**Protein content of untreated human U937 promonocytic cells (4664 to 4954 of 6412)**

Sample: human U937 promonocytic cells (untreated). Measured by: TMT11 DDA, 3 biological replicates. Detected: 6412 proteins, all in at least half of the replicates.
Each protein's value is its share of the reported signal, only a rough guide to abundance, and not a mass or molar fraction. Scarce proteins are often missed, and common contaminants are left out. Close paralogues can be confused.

4664. CD37, Leukocyte antigen CD37 [P11049]	9.6 ppm
4665. HSP90AB3P, Putative heat shock protein HSP 90-beta-3 [Q58FF7]	9.6 ppm
4666. GDE1, Glycerophosphodiester phosphodiesterase 1 [Q9NZC3]	9.6 ppm
4667. AFG1L, AFG1-like ATPase [Q8WV93]	9.5 ppm
4668. POP4, Ribonuclease P protein subunit p29 [O95707]	9.5 ppm
4669. EMC4, ER membrane protein complex subunit 4 [Q5J8M3]	9.5 ppm
4670. GPN3, GPN-loop GTPase 3 [Q9UHW5]	9.5 ppm
4671. TTC33, Tetratricopeptide repeat protein 33 [Q6PID6]	9.5 ppm
4672. ZNF592, Zinc finger protein 592 [Q92610]	9.5 ppm
4673. MARK2, Serine/threonine-protein kinase MARK2 [Q7KZI7]	9.5 ppm
4674. ARL6IP6, ADP-ribosylation factor-like protein 6-interacting protein 6 [Q8N6S5]	9.5 ppm
4675. NSMCE2, E3 SUMO-protein ligase NSE2 [Q96MF7]	9.5 ppm
4676. RANBP6, Ran-binding protein 6 [O60518]	9.5 ppm
4677. LIMK2, LIM domain kinase 2 [P53671]	9.5 ppm
4678. ZFP36L2, mRNA decay activator protein ZFP36L2 [P47974]	9.4 ppm
4679. ARK2N, Protein ARK2N [Q96B23]	9.4 ppm
4680. TBC1D10A, TBC1 domain family member 10A [Q9BXI6]	9.4 ppm
4681. NOMO3, BOS complex subunit NOMO3 [P69849]	9.4 ppm
4682. NAF1, H/ACA ribonucleoprotein complex non-core subunit NAF1 [Q96HR8]	9.4 ppm
4683. ZNRF2, E3 ubiquitin-protein ligase ZNRF2 [Q8NHG8]	9.4 ppm
4684. NTHL1, Endonuclease III-like protein 1 [P78549]	9.4 ppm
4685. PGM2L1, Glucose 1,6-bisphosphate synthase [Q6PCE3]	9.3 ppm
4686. TAF12, Transcription initiation factor TFIID subunit 12 [Q16514]	9.3 ppm
4687. CENPC, Centromere protein C [Q03188]	9.3 ppm
4688. HIKESHI, Protein Hikeshi [Q53FT3]	9.3 ppm
4689. GSE1, Genetic suppressor element 1 [Q14687]	9.3 ppm
4690. SCO2, Protein SCO2 homolog, mitochondrial [O43819]	9.3 ppm
4691. RETREG3, Reticulophagy regulator 3 [Q86VR2]	9.3 ppm
4692. RGS18, Regulator of G-protein signaling 18 [Q9NS28]	9.3 ppm
4693. TCIRG1, V-type proton ATPase 116 kDa subunit a 3 [Q13488]	9.2 ppm
4694. NDUFS4, NADH dehydrogenase [ubiquinone] iron-sulfur protein 4, mitochondrial [O43181]	9.2 ppm
4695. ATP5MJ, ATP synthase F(0) complex subunit j, mitochondrial [P56378]	9.2 ppm
4696. MICU2, Calcium uptake protein 2, mitochondrial [Q8IYU8]	9.2 ppm
4697. E2F4, Transcription factor E2F4 [Q16254]	9.2 ppm
4698. C1orf122, Uncharacterized protein C1orf122 [Q6ZSJ8]	9.2 ppm
4699. PRMT7, Protein arginine N-methyltransferase 7 [Q9NVM4]	9.2 ppm
4700. CEP152, Centrosomal protein of 152 kDa [O94986]	9.2 ppm
4701. MIF4GD, MIF4G domain-containing protein [A9UHW6]	9.2 ppm
4702. TRAPPC1, Trafficking protein particle complex subunit 1 [Q9Y5R8]	9.2 ppm
4703. PPP6R2, Serine/threonine-protein phosphatase 6 regulatory subunit 2 [O75170]	9.2 ppm
4704. ATR, Serine/threonine-protein kinase ATR [Q13535]	9.1 ppm
4705. ZBTB8OS, Protein archease [Q8IWT0]	9.1 ppm
4706. PPP1R35, Protein phosphatase 1 regulatory subunit 35 [Q8TAP8]	9.1 ppm
4707. NFKBIB, NF-kappa-B inhibitor beta [Q15653]	9.1 ppm
4708. PEX11B, Peroxisomal membrane protein 11B [O96011]	9.1 ppm
4709. ELAVL4, ELAV-like protein 4 [P26378]	9.1 ppm
4710. FBXL12, F-box/LRR-repeat protein 12 [Q9NXK8]	9.1 ppm
4711. UBE2D2, Ubiquitin-conjugating enzyme E2 D2 [P62837]	9.1 ppm
4712. SIRT6, NAD-dependent protein deacylase sirtuin-6 [Q8N6T7]	9.1 ppm
4713. ASPH, Aspartyl/asparaginyl beta-hydroxylase [Q12797]	9.1 ppm
4714. CDC37L1, Hsp90 co-chaperone Cdc37-like 1 [Q7L3B6]	9.1 ppm
4715. SHARPIN, Sharpin [Q9H0F6]	9.1 ppm
4716. ZMYM2, Zinc finger MYM-type protein 2 [Q9UBW7]	9.1 ppm
4717. ADARB1, Double-stranded RNA-specific editase 1 [P78563]	9.1 ppm
4718. ZNF768, Zinc finger protein 768 [Q9H5H4]	9.1 ppm
4719. MINPP1, Multiple inositol polyphosphate phosphatase 1 [Q9UNW1]	9.1 ppm
4720. CTBS, Di-N-acetylchitobiase [Q01459]	9 ppm
4721. GALM, Galactose mutarotase [Q96C23]	9 ppm
4722. RRM2B, Ribonucleoside-diphosphate reductase subunit M2 B [Q7LG56]	9 ppm
4723. SIL1, Nucleotide exchange factor SIL1 [Q9H173]	9 ppm
4724. NSD3, Histone-lysine N-methyltransferase NSD3 [Q9BZ95]	9 ppm
4725. SPINDOC, Spindlin interactor and repressor of chromatin-binding protein [Q9BUA3]	9 ppm
4726. GNG10, Guanine nucleotide-binding protein G(I)/G(S)/G(O) subunit gamma-10 [P50151]	8.9 ppm
4727. ZDHHC13, Palmitoyltransferase ZDHHC13 [Q8IUH4]	8.9 ppm
4728. WASHC2A, WASH complex subunit 2A [Q641Q2]	8.9 ppm
4729. DLGAP4, Disks large-associated protein 4 [Q9Y2H0]	8.9 ppm
4730. MORC2, ATPase MORC2 [Q9Y6X9]	8.9 ppm
4731. DMXL1, DmX-like protein 1 [Q9Y485]	8.8 ppm
4732. CMC1, COX assembly mitochondrial protein homolog [Q7Z7K0]	8.8 ppm
4733. PLD1, Phospholipase D1 [Q13393]	8.8 ppm
4734. UTP25, U3 small nucleolar RNA-associated protein 25 homolog [Q68CQ4]	8.8 ppm
4735. MT1E, Metallothionein-1E [P04732]	8.8 ppm
4736. VRK2, Serine/threonine-protein kinase VRK2 [Q86Y07]	8.8 ppm
4737. MAN2A1, Alpha-mannosidase 2 [Q16706]	8.8 ppm
4738. SEC61G, Protein transport protein Sec61 subunit gamma [P60059]	8.8 ppm
4739. ELOA, Elongin-A [Q14241]	8.8 ppm
4740. CYP20A1, Cytochrome P450 20A1 [Q6UW02]	8.8 ppm
4741. OSBPL11, Oxysterol-binding protein-related protein 11 [Q9BXB4]	8.8 ppm
4742. PI4K2B, Phosphatidylinositol 4-kinase type 2-beta [Q8TCG2]	8.8 ppm
4743. WBP4, WW domain-binding protein 4 [O75554]	8.7 ppm
4744. AKT1S1, Proline-rich AKT1 substrate 1 [Q96B36]	8.7 ppm
4745. KRAS, GTPase KRas [P01116]	8.7 ppm
4746. CCDC150, Coiled-coil domain-containing protein 150 [Q8NCX0]	8.7 ppm
4747. BORCS6, BLOC-1-related complex subunit 6 [Q96GS4]	8.7 ppm
4748. CDAN1, Codanin-1 [Q8IWY9]	8.7 ppm
4749. WDR81, WD repeat-containing protein 81 [Q562E7]	8.7 ppm
4750. ACAD10, Acyl-CoA dehydrogenase family member 10 [Q6JQN1]	8.7 ppm
4751. ARID4A, AT-rich interactive domain-containing protein 4A [P29374]	8.6 ppm
4752. ATG2B, Autophagy-related protein 2 homolog B [Q96BY7]	8.6 ppm
4753. TMEM30A, Cell cycle control protein 50A [Q9NV96]	8.6 ppm
4754. IL18R1, Interleukin-18 receptor 1 [Q13478]	8.6 ppm
4755. TRIM59, Tripartite motif-containing protein 59 [Q8IWR1]	8.6 ppm
4756. VMA12, Vacuolar ATPase assembly protein VMA12 [Q8N511]	8.6 ppm
4757. TOR1B, Torsin-1B [O14657]	8.6 ppm
4758. NAA40, N-alpha-acetyltransferase 40 [Q86UY6]	8.6 ppm
4759. MRPS24, Small ribosomal subunit protein uS3m [Q96EL2]	8.6 ppm
4760. IFRD2, Interferon-related developmental regulator 2 [Q12894]	8.6 ppm
4761. TBC1D23, TBC1 domain family member 23 [Q9NUY8]	8.6 ppm
4762. TXNL4B, Thioredoxin-like protein 4B [Q9NX01]	8.6 ppm
4763. PLA2G15, Lysosomal phospholipase A and acyltransferase [Q8NCC3]	8.5 ppm
4764. PRAF2, PRA1 family protein 2 [O60831]	8.5 ppm
4765. FNDC3A, Fibronectin type-III domain-containing protein 3A [Q9Y2H6]	8.5 ppm
4766. CNK3/IPCEF1, CNK3/IPCEF1 fusion protein [G9CGD6]	8.5 ppm
4767. NDUFB8, NADH dehydrogenase [ubiquinone] 1 beta subcomplex subunit 8, mitochondrial [O95169]	8.4 ppm
4768. ACTBL2, Beta-actin-like protein 2 [Q562R1]	8.4 ppm
4769. UBE2B, Ubiquitin-conjugating enzyme E2 B [P63146]	8.4 ppm
4770. LST1, Leukocyte-specific transcript 1 protein [O00453]	8.4 ppm
4771. USP13, Ubiquitin carboxyl-terminal hydrolase 13 [Q92995]	8.4 ppm
4772. NCSTN, Nicastrin [Q92542]	8.4 ppm
4773. MRPL42, Large ribosomal subunit protein mL42 [Q9Y6G3]	8.4 ppm
4774. CBX8, Chromobox protein homolog 8 [Q9HC52]	8.4 ppm
4775. ARHGEF40, Rho guanine nucleotide exchange factor 40 [Q8TER5]	8.4 ppm
4776. AGTPBP1, Cytosolic carboxypeptidase 1 [Q9UPW5]	8.4 ppm
4777. TAF4, Transcription initiation factor TFIID subunit 4 [O00268]	8.4 ppm
4778. SPRYD7, SPRY domain-containing protein 7 [Q5W111]	8.4 ppm
4779. PJA2, E3 ubiquitin-protein ligase Praja-2 [O43164]	8.3 ppm
4780. FNBP4, Formin-binding protein 4 [Q8N3X1]	8.3 ppm
4781. XYLB, Xylulose kinase [O75191]	8.3 ppm
4782. METTL2B, tRNA N(3)-cytidine methyltransferase METTL2B [Q6P1Q9]	8.3 ppm
4783. RPL7L1, Ribosomal protein uL30-like [Q6DKI1]	8.3 ppm
4784. UBE2C, Ubiquitin-conjugating enzyme E2 C [O00762]	8.3 ppm
4785. ATP11C, Phospholipid-transporting ATPase IG [Q8NB49]	8.3 ppm
4786. PAPOLG, Poly(A) polymerase gamma [Q9BWT3]	8.3 ppm
4787. CCDC32, Coiled-coil domain-containing protein 32 [Q9BV29]	8.3 ppm
4788. ARMH3, Armadillo-like helical domain-containing protein 3 [Q5T2E6]	8.3 ppm
4789. CENPE, Centromere-associated protein E [Q02224]	8.3 ppm
4790. TCAF1, TRPM8 channel-associated factor 1 [Q9Y4C2]	8.3 ppm
4791. ZDHHC17, Palmitoyltransferase ZDHHC17 [Q8IUH5]	8.3 ppm
4792. TBCK, TBC domain-containing protein kinase-like protein [Q8TEA7]	8.3 ppm
4793. MKNK1, MAP kinase-interacting serine/threonine-protein kinase 1 [Q9BUB5]	8.3 ppm
4794. ZNF106, Zinc finger protein 106 [Q9H2Y7]	8.3 ppm
4795. F8A1, 40-kDa huntingtin-associated protein [P23610]	8.2 ppm
4796. SRR, Serine racemase [Q9GZT4]	8.2 ppm
4797. ZMYND11, Zinc finger MYND domain-containing protein 11 [Q15326]	8.2 ppm
4798. ATRN, Attractin [O75882]	8.2 ppm
4799. POLR3F, DNA-directed RNA polymerase III subunit RPC6 [Q9H1D9]	8.2 ppm
4800. C3orf38, Uncharacterized protein C3orf38 [Q5JPI3]	8.2 ppm
4801. FAM111A, Serine protease FAM111A [Q96PZ2]	8.2 ppm
4802. GMEB2, Glucocorticoid modulatory element-binding protein 2 [Q9UKD1]	8.2 ppm
4803. CDCA3, Cell division cycle-associated protein 3 [Q99618]	8.2 ppm
4804. ZCCHC4, rRNA N(6)-adenosine-methyltransferase ZCCHC4 [Q9H5U6]	8.2 ppm
4805. TRAPPC9, Trafficking protein particle complex subunit 9 [Q96Q05]	8.2 ppm
4806. NOMO1, BOS complex subunit NOMO1 [Q15155]	8.2 ppm
4807. CCDC167, Coiled-coil domain-containing protein 167 [Q9P0B6]	8.2 ppm
4808. CHCHD5, Coiled-coil-helix-coiled-coil-helix domain-containing protein 5 [Q9BSY4]	8.2 ppm
4809. MED10, Mediator of RNA polymerase II transcription subunit 10 [Q9BTT4]	8.1 ppm
4810. RAB29, Ras-related protein Rab-7L1 [O14966]	8.1 ppm
4811. FASTKD1, FAST kinase domain-containing protein 1, mitochondrial [Q53R41]	8.1 ppm
4812. VGLL4, Transcription cofactor vestigial-like protein 4 [Q14135]	8.1 ppm
4813. SELPLG, P-selectin glycoprotein ligand 1 [Q14242]	8.1 ppm
4814. DNMBP, Dynamin-binding protein [Q6XZF7]	8.1 ppm
4815. IFI35, Interferon-induced 35 kDa protein [P80217]	8.1 ppm
4816. INO80E, INO80 complex subunit E [Q8NBZ0]	8.1 ppm
4817. RPS6KA5, Ribosomal protein S6 kinase alpha-5 [O75582]	8.1 ppm
4818. PIGU, GPI-anchor transamidase component PIGU [Q9H490]	8.1 ppm
4819. TOR3A, Torsin-3A [Q9H497]	8.1 ppm
4820. PPP2CB, Serine/threonine-protein phosphatase 2A catalytic subunit beta isoform [P62714]	8 ppm
4821. TBL1X, F-box-like/WD repeat-containing protein TBL1X [O60907]	8 ppm
4822. OSGEPL1, tRNA N6-adenosine threonylcarbamoyltransferase, mitochondrial [Q9H4B0]	8 ppm
4823. LRRC8A, Volume-regulated anion channel subunit LRRC8A [Q8IWT6]	8 ppm
4824. RNF169, E3 ubiquitin-protein ligase RNF169 [Q8NCN4]	8 ppm
4825. TRIM38, E3 ubiquitin-protein ligase TRIM38 [O00635]	8 ppm
4826. DCAF16, DDB1- and CUL4-associated factor 16 [Q9NXF7]	8 ppm
4827. CHD9, Chromodomain-helicase-DNA-binding protein 9 [Q3L8U1]	8 ppm
4828. CEP44, Centrosomal protein of 44 kDa [Q9C0F1]	8 ppm
4829. SP3, Transcription factor Sp3 [Q02447]	8 ppm
4830. BRIP1, Fanconi anemia group J protein [Q9BX63]	8 ppm
4831. SPG7, Mitochondrial inner membrane m-AAA protease component paraplegin [Q9UQ90]	8 ppm
4832. SPDL1, Protein Spindly [Q96EA4]	8 ppm
4833. FNTB, Protein farnesyltransferase subunit beta [P49356]	8 ppm
4834. NCOA2, Nuclear receptor coactivator 2 [Q15596]	7.9 ppm
4835. ATF2, Cyclic AMP-dependent transcription factor ATF-2 [P15336]	7.9 ppm
4836. HMG20B, SWI/SNF-related matrix-associated actin-dependent regulator of chromatin subfamily E member 1-related [Q9P0W2]	7.9 ppm
4837. TUT4, Terminal uridylyltransferase 4 [Q5TAX3]	7.9 ppm
4838. CEP97, Centrosomal protein of 97 kDa [Q8IW35]	7.9 ppm
4839. GMEB1, Glucocorticoid modulatory element-binding protein 1 [Q9Y692]	7.9 ppm
4840. RECQL5, ATP-dependent DNA helicase Q5 [O94762]	7.9 ppm
4841. ROGDI, Protein rogdi homolog [Q9GZN7]	7.9 ppm
4842. AIDA, Axin interactor, dorsalization-associated protein [Q96BJ3]	7.9 ppm
4843. ELOVL5, Very long chain fatty acid elongase 5 [Q9NYP7]	7.9 ppm
4844. SIK3, Serine/threonine-protein kinase SIK3 [Q9Y2K2]	7.9 ppm
4845. DHDDS, Dehydrodolichyl diphosphate synthase complex subunit DHDDS [Q86SQ9]	7.9 ppm
4846. CRBN, Protein cereblon [Q96SW2]	7.9 ppm
4847. ETV6, Transcription factor ETV6 [P41212]	7.9 ppm
4848. AKT1, RAC-alpha serine/threonine-protein kinase [P31749]	7.9 ppm
4849. SLC25A30, Kidney mitochondrial carrier protein 1 [Q5SVS4]	7.9 ppm
4850. TRIM27, Zinc finger protein RFP [P14373]	7.9 ppm
4851. CTBP2, C-terminal-binding protein 2 [P56545]	7.8 ppm
4852. SYNGR1, Synaptogyrin-1 [O43759]	7.8 ppm
4853. TSPYL1, Testis-specific Y-encoded-like protein 1 [Q9H0U9]	7.8 ppm
4854. HLA-E, HLA class I histocompatibility antigen, alpha chain E [P13747]	7.8 ppm
4855. CYLD, Ubiquitin carboxyl-terminal hydrolase CYLD [Q9NQC7]	7.8 ppm
4856. HECW1, E3 ubiquitin-protein ligase HECW1 [Q76N89]	7.8 ppm
4857. BAZ2A, Bromodomain adjacent to zinc finger domain protein 2A [Q9UIF9]	7.8 ppm
4858. MIEF1, Mitochondrial dynamics protein MIEF1 [Q9NQG6]	7.8 ppm
4859. BLTP3B, Bridge-like lipid transfer protein family member 3B [A0JNW5]	7.8 ppm
4860. KIF26B, Kinesin-like protein KIF26B [Q2KJY2]	7.8 ppm
4861. TPMT, Thiopurine S-methyltransferase [P51580]	7.8 ppm
4862. SLC30A7, Zinc transporter 7 [Q8NEW0]	7.8 ppm
4863. NSMCE4A, Non-structural maintenance of chromosomes element 4 homolog A [Q9NXX6]	7.8 ppm
4864. BAG1, BAG family molecular chaperone regulator 1 [Q99933]	7.8 ppm
4865. PIGG, GPI ethanolamine phosphate transferase 2, catalytic subunit [Q5H8A4]	7.8 ppm
4866. SNX20, Sorting nexin-20 [Q7Z614]	7.7 ppm
4867. TRMT10A, tRNA methyltransferase 10 homolog A [Q8TBZ6]	7.7 ppm
4868. HJURP, Holliday junction recognition protein [Q8NCD3]	7.7 ppm
4869. FARS2, Phenylalanine--tRNA ligase, mitochondrial [O95363]	7.7 ppm
4870. KIF13B, Kinesin-like protein KIF13B [Q9NQT8]	7.7 ppm
4871. FAM76A, Protein FAM76A [Q8TAV0]	7.7 ppm
4872. ESPL1, Separin [Q14674]	7.7 ppm
4873. CTU1, Cytoplasmic tRNA 2-thiolation protein 1 [Q7Z7A3]	7.7 ppm
4874. POGK, Pogo transposable element with KRAB domain [Q9P215]	7.7 ppm
4875. PHF20L1, PHD finger protein 20-like protein 1 [A8MW92]	7.6 ppm
4876. TWSG1, Twisted gastrulation protein homolog 1 [Q9GZX9]	7.6 ppm
4877. IDUA, Alpha-L-iduronidase [P35475]	7.6 ppm
4878. MIB1, E3 ubiquitin-protein ligase MIB1 [Q86YT6]	7.6 ppm
4879. STX17, Syntaxin-17 [P56962]	7.6 ppm
4880. ITPRIP, Inositol 1,4,5-trisphosphate receptor-interacting protein [Q8IWB1]	7.6 ppm
4881. GIPC1, PDZ domain-containing protein GIPC1 [O14908]	7.6 ppm
4882. BLOC1S4, Biogenesis of lysosome-related organelles complex 1 subunit 4 [Q9NUP1]	7.6 ppm
4883. BARD1, BRCA1-associated RING domain protein 1 [Q99728]	7.6 ppm
4884. AURKAIP1, Small ribosomal subunit protein mS38 [Q9NWT8]	7.6 ppm
4885. SENP3, Sentrin-specific protease 3 [Q9H4L4]	7.6 ppm
4886. PRKRIP1, PRKR-interacting protein 1 [Q9H875]	7.6 ppm
4887. PITHD1, PITH domain-containing protein 1 [Q9GZP4]	7.6 ppm
4888. MED31, Mediator of RNA polymerase II transcription subunit 31 [Q9Y3C7]	7.5 ppm
4889. TENT2, Poly(A) RNA polymerase GLD2 [Q6PIY7]	7.5 ppm
4890. CLEC11A, C-type lectin domain family 11 member A [Q9Y240]	7.5 ppm
4891. USF1, Upstream stimulatory factor 1 [P22415]	7.5 ppm
4892. PIK3CA, Phosphatidylinositol 4,5-bisphosphate 3-kinase catalytic subunit alpha isoform [P42336]	7.5 ppm
4893. AGPAT2, 1-acyl-sn-glycerol-3-phosphate acyltransferase beta [O15120]	7.5 ppm
4894. VPS37A, Vacuolar protein sorting-associated protein 37A [Q8NEZ2]	7.5 ppm
4895. TMEM201, Transmembrane protein 201 [Q5SNT2]	7.5 ppm
4896. WDSUB1, WD repeat, SAM and U-box domain-containing protein 1 [Q8N9V3]	7.5 ppm
4897. TRMU, Mitochondrial tRNA-specific 2-thiouridylase 1 [O75648]	7.5 ppm
4898. ANKRD30A, Ankyrin repeat domain-containing protein 30A [Q9BXX3]	7.5 ppm
4899. RRN3, RNA polymerase I-specific transcription initiation factor RRN3 [Q9NYV6]	7.5 ppm
4900. SCRN3, Secernin-3 [Q0VDG4]	7.5 ppm
4901. MSRB2, Methionine-R-sulfoxide reductase B2, mitochondrial [Q9Y3D2]	7.5 ppm
4902. C19orf47, Uncharacterized protein C19orf47 [Q8N9M1]	7.5 ppm
4903. NPEPL1, Probable aminopeptidase NPEPL1 [Q8NDH3]	7.5 ppm
4904. RAD9A, Cell cycle checkpoint control protein RAD9A [Q99638]	7.4 ppm
4905. RNF146, E3 ubiquitin-protein ligase RNF146 [Q9NTX7]	7.4 ppm
4906. TAF5, Transcription initiation factor TFIID subunit 5 [Q15542]	7.4 ppm
4907. IFT74, Intraflagellar transport protein 74 homolog [Q96LB3]	7.4 ppm
4908. OTUD4, OTU domain-containing protein 4 [Q01804]	7.4 ppm
4909. CEP350, Centrosome-associated protein 350 [Q5VT06]	7.4 ppm
4910. IBTK, Inhibitor of Bruton tyrosine kinase [Q9P2D0]	7.4 ppm
4911. TSPAN14, Tetraspanin-14 [Q8NG11]	7.4 ppm
4912. TYW1, S-adenosyl-L-methionine-dependent tRNA 4-demethylwyosine synthase TYW1 [Q9NV66]	7.4 ppm
4913. CCDC186, Coiled-coil domain-containing protein 186 [Q7Z3E2]	7.4 ppm
4914. AP4B1, AP-4 complex subunit beta-1 [Q9Y6B7]	7.4 ppm
4915. ZNF574, Zinc finger protein 574 [Q6ZN55]	7.3 ppm
4916. MYL6B, Myosin light chain 6B [P14649]	7.3 ppm
4917. PRORP, Mitochondrial ribonuclease P catalytic subunit [O15091]	7.3 ppm
4918. SIGLEC7, Sialic acid-binding Ig-like lectin 7 [Q9Y286]	7.3 ppm
4919. FYN, Tyrosine-protein kinase Fyn [P06241]	7.3 ppm
4920. DNM3, Dynamin-3 [Q9UQ16]	7.3 ppm
4921. RNASEH1, Ribonuclease H1 [O60930]	7.3 ppm
4922. ZNF428, Zinc finger protein 428 [Q96B54]	7.3 ppm
4923. ARB2A, Cotranscriptional regulator ARB2A [Q8WUF8]	7.3 ppm
4924. SLC39A14, Metal cation symporter ZIP14 [Q15043]	7.3 ppm
4925. CST3, Cystatin-C [P01034]	7.2 ppm
4926. ACTN3, Alpha-actinin-3 [Q08043]	7.2 ppm
4927. SSH2, Protein phosphatase Slingshot homolog 2 [Q76I76]	7.2 ppm
4928. IRAG2, Inositol 1,4,5-triphosphate receptor associated 2 [Q12912]	7.2 ppm
4929. KYAT1, Kynurenine--oxoglutarate transaminase 1 [Q16773]	7.2 ppm
4930. CMTM3, CKLF-like MARVEL transmembrane domain-containing protein 3 [Q96MX0]	7.2 ppm
4931. CENPS, Centromere protein S [Q8N2Z9]	7.2 ppm
4932. PI4K2A, Phosphatidylinositol 4-kinase type 2-alpha [Q9BTU6]	7.2 ppm
4933. WDR59, GATOR2 complex protein WDR59 [Q6PJI9]	7.2 ppm
4934. TUBE1, Tubulin epsilon chain [Q9UJT0]	7.2 ppm
4935. IVNS1ABP, Influenza virus NS1A-binding protein [Q9Y6Y0]	7.2 ppm
4936. FKBP7, Peptidyl-prolyl cis-trans isomerase FKBP7 [Q9Y680]	7.2 ppm
4937. RIN1, Ras and Rab interactor 1 [Q13671]	7.2 ppm
4938. TIPIN, TIMELESS-interacting protein [Q9BVW5]	7.2 ppm
4939. AMMECR1, Nuclear protein AMMECR1 [Q9Y4X0]	7.2 ppm
4940. NFYB, Nuclear transcription factor Y subunit beta [P25208]	7.1 ppm
4941. PROCR, Endothelial protein C receptor [Q9UNN8]	7.1 ppm
4942. BUB1, Mitotic checkpoint serine/threonine-protein kinase BUB1 [O43683]	7.1 ppm
4943. TRAFD1, TRAF-type zinc finger domain-containing protein 1 [O14545]	7.1 ppm
4944. NUS1, Dehydrodolichyl diphosphate synthase complex subunit NUS1 [Q96E22]	7.1 ppm
4945. RELCH, RAB11-binding protein RELCH [Q9P260]	7.1 ppm
4946. BCOR, BCL-6 corepressor [Q6W2J9]	7.1 ppm
4947. CYTH2, Cytohesin-2 [Q99418]	7.1 ppm
4948. MLF2, Myeloid leukemia factor 2 [Q15773]	7.1 ppm
4949. ITSN1, Intersectin-1 [Q15811]	7.1 ppm
4950. YRDC, Threonylcarbamoyl-AMP synthase [Q86U90]	7.1 ppm
4951. NEMP1, Nuclear envelope integral membrane protein 1 [O14524]	7.1 ppm
4952. ATP9B, Probable phospholipid-transporting ATPase IIB [O43861]	7.1 ppm
4953. KIF18B, Kinesin-like protein KIF18B [Q86Y91]	7.1 ppm
4954. CLEC3B, Tetranectin [P05452]	7.1 ppm